## Neurospora crassa B20D17.150 – Inosine triphosphate pyrophosphatase

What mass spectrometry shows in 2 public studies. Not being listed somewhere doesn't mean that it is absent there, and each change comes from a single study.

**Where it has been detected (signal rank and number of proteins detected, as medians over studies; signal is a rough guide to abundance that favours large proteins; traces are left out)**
cultured cells  no. 1100 of 3600 (1 study)
conidia  no. 1700 of 3600 (1 study)
mycelium  no. 1800 of 3600 (1 study)